# Escherichia coli Uncharacterized protein YaeQ (yaeQ)

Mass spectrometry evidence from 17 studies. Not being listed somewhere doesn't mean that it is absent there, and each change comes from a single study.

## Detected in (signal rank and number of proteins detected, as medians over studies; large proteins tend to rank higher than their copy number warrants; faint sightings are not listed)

biofilm	no. 540 of 2400 (1 study)
cultured cells (Escherichia coli with Escherichia virus T7)	no. 1400 of 2700 (1 study)
cultured cells	no. 1400 of 2300 (14 studies, middle half 1200 to 1600)

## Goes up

CP4-57 prophage deletion vs wild type, mid-log in LB — Escherichia coli MG1655 cultures — 1.5x (n=3)
aerobic vs anaerobic growth, wild type — Escherichia coli K-12 MG1655 cells grown in MOPS glucose minimal medium — 2.1x (n=3)